# DG 16:1_20:5

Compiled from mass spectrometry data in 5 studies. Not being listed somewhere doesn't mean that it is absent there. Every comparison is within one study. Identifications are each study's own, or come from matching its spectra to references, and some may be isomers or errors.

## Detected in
liver (Mus musculus); 3 studies
subcutaneous adipose tissue (Homo sapiens); 1 study
visceral adipose tissue (Homo sapiens); 1 study
feces (Mus musculus); 1 study
liver tumor (Mus musculus); 1 study

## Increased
subcutaneous white adipose tissue pools from humans; obese vs lean, subcutaneous depot: 4× (n=3)